Metabolites identified in the brain of mouse fetuses at embryonic day 17.5

Whole brains were taken from mouse fetuses at day 17.5 of gestation, and their small molecules were identified by untargeted LC-MS/MS with spectral library matching. The mothers were part of a maternal immune activation study, in which dams were injected with the viral mimic poly(I:C) or with saline. Some dams were also given the antibiotic streptomycin to deplete their gut microbiota. The list pools all of these conditions.

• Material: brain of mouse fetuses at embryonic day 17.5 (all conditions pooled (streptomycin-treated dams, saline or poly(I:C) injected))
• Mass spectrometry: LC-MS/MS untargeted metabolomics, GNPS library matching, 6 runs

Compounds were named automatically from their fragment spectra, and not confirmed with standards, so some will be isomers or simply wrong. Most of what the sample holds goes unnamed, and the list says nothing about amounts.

| compound | runs identified in |
| --- | --- |
| Glutamic acid | 6/6 |
| N6-Succinyladenosine | 6/6 |
| Inosine | 5/6 |
| Pantothenic acid | 4/6 |
| Tyrosine | 4/6 |
| Methionine | 3/6 |
| N6-Succinyl-AMP | 3/6 |
| Phenylalanine | 2/6 |

N6-succinyl-AMP (adenylosuccinate) is an intermediate of purine synthesis that the enzyme adenylosuccinate lyase cleaves to AMP, and N6-succinyladenosine is its dephosphorylated form. Glutamic acid is also on the list and is the main excitatory neurotransmitter.